# HSPB1 – Heat shock protein family B (small) member 1, Chlorocebus sabaeus [A0A0D9RZW6]

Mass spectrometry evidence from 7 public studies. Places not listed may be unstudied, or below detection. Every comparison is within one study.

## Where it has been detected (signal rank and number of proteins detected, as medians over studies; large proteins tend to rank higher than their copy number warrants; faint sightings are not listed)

  COS-7 cells [#130 of 7900 (1 study)]
  Vero E6 cells (Chlorocebus sabaeus with Severe acute respiratory syndrome coronavirus 2) [#200 of 2900 (6 studies, 88 to 1200)]
  Vero E6 cells [#1400 of 5100 (2 studies, 420 to 2300)]